## Trypanosoma cruzi TCDM_05339 Uncharacterized protein

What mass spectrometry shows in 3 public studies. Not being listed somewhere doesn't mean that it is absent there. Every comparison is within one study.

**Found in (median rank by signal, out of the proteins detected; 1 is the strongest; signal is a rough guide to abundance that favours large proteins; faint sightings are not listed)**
- cultured cells (Trypanosoma cruzi with Rattus norvegicus); no. 160 of 3100 (1 study)
- cultured cells; no. 260 of 3200 (3 studies, 160 to 360)

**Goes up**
- metacyclic trypomastigotes vs epimastigotes — Trypanosoma cruzi Sylvio X10 metacyclic trypomastigotes purified from culture vs Trypanosoma cruzi Sylvio X10 epimastigotes from axenic culture — 1.4× (n=4)
- amastigotes vs epimastigotes — Trypanosoma cruzi Sylvio X10 amastigotes purified from infected H9-C2 cardiomyocyte cultures vs Trypanosoma cruzi Sylvio X10 epimastigotes from axenic culture — 1.5× (n=4)